Title: Fatty acid composition of mouse spinal cord myelin at postnatal day 90 versus day 21

Myelin was purified from the lumbosacral spinal cord of wild-type mice at weaning (postnatal day 21) and in young adulthood (postnatal day 90), and a targeted LC-MS/MS panel measured the share of each fatty acid in the total. Myelin is still being laid down and compacted in the weeks after weaning, and its lipid makeup matures over this period. The animals are wild-type controls from a study of the oligodendrocyte protease kallikrein 6 (Klk6).

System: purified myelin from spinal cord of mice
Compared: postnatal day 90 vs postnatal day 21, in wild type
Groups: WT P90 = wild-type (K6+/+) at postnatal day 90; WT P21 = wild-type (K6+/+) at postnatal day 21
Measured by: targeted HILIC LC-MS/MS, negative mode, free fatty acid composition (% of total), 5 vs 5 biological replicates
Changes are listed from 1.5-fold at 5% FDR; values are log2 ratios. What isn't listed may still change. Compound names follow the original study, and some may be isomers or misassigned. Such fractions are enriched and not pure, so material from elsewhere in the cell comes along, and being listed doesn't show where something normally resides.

Of 9 compounds compared, none was higher and 3 lower in “WT P90” than in “WT P21”.

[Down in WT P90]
Name	Log2 ratio	Consistent replicates
Myristic acid	-1.6	5/5
Linoleic acid	-1.2	5/5
Palmitoleic acid	-1.1	5/5

Myristic (14:0), palmitoleic (16:1) and linoleic (18:2) acids, all minor components of myelin, take up a smaller share in adult myelin. Because values are proportions of the measured total, a fall in some fatty acids implies a relative rise in others and does not necessarily mean less absolute amount.